== GSTZ1 (Maleylacetoacetate isomerase), Sus scrofa ==

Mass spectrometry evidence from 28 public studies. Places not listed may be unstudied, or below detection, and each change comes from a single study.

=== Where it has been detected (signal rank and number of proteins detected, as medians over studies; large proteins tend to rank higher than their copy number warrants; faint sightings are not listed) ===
• liver	rank 120 of 3700 (2 studies, 94 to 140)
• left ventricle	rank 300 of 5000 (1 study)
• left atrium	rank 320 of 5200 (1 study)
• right ventricle	rank 320 of 5000 (1 study)
• right atrium	rank 350 of 5200 (1 study)
• kidney	rank 350 of 3300 (1 study)
• sperm	rank 470 of 1800 (1 study)
• heart	rank 440 of 1400 (1 study)
• heart left ventricle	rank 590 of 2400 (2 studies, 500 to 680)
• heart	rank 620 of 2400 (1 study)
• vocal fold	rank 500 of 1600 (1 study)
• sperm	rank 550 of 1700 (1 study)
• longissimus dorsi muscle	rank 1100 of 5100 (1 study)
• pancreas	rank 1400 of 6500 (2 studies, 1100 to 1800)
• cerebral cortex	rank 1500 of 4600 (1 study)
• pancreatic ductal organoids	rank 2000 of 8300 (1 study)
• glomerulus	rank 850 of 1400 (1 study)
• caudate nucleus	rank 1700 of 5100 (1 study)
• small intestine submucosa	rank 860 of 1300 (1 study)
• skeletal muscle	rank 1300 of 3000 (1 study)
• anterior pituitary cells	rank 2000 of 6400 (1 study)
• pituitary gland	rank 2100 of 6400 (1 study)
• lung	rank 1800 of 4600 (1 study)
• duodenum	rank 1600 of 3500 (1 study)
• stomach pylorus	rank 1500 of 3000 (1 study)
• granulosa cells	rank 1700 of 3700 (2 studies, 540 to 3000)
• fermented sausage (Sus scrofa with Lactococcus lactis)	rank 1300 of 1900 (1 study)
• ileum	rank 1700 of 3300 (1 study)
• lung lower lobe	rank 2200 of 3200 (1 study)
• endometrium	rank 3100 of 5100 (1 study)

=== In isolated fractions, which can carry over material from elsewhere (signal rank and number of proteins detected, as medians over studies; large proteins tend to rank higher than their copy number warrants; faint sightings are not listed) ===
• liver, cytosol	rank 76 of 1300 (1 study)
• kidney, cytosol	rank 280 of 1600 (1 study)
• liver, microsomes	rank 400 of 1800 (1 study)

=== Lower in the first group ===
• Duchenne muscular dystrophy model (DMD exon 52 deletion) vs wild type — skeletal muscle (tibialis cranialis) of 3.5-month-old pigs — 2x (n=3)